Title: LRP1, LDL receptor related protein 1 in Felis catus [A0ABI7YCZ1]

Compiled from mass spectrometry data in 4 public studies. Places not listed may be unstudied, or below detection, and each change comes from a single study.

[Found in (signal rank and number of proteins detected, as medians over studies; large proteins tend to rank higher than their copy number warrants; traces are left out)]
• renal medulla	no. 530 of 2400 (1 study)
• connective tissue	no. 500 of 1800 (1 study)
• renal cortex	no. 680 of 2600 (1 study)
• blood serum	no. 680 of 1600 (1 study)
• skeletal muscle	no. 1200 of 2100 (1 study)
• oocytes	no. 1700 of 3200 (1 study)